== PA5196 Putative ATP-dependent zinc protease domain-containing protein, Pseudomonas aeruginosa [Q9HTZ3] ==

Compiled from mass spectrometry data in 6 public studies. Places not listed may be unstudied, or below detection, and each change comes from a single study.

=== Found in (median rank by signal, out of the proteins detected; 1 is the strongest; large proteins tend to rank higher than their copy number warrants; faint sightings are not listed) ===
cultured cells (Pseudomonas aeruginosa with Pseudomonas phage phiKZ)	rank 1800 of 2700 (1 study)
cultured cells	rank 2100 of 3800 (4 studies, 1000 to 2600)
cultured cells (Pseudomonas aeruginosa with Pseudomonas phage WCHPA-P1)	rank 2100 of 3400 (1 study)

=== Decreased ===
oxaborole-resistant mutant 10 vs wild type — Pseudomonas aeruginosa cultured in LB medium to early stationary phase — 1.7-fold (n=4)
oxaborole-resistant mutant 11 vs wild type — Pseudomonas aeruginosa cultured in LB medium to early stationary phase — 1.8-fold (n=4)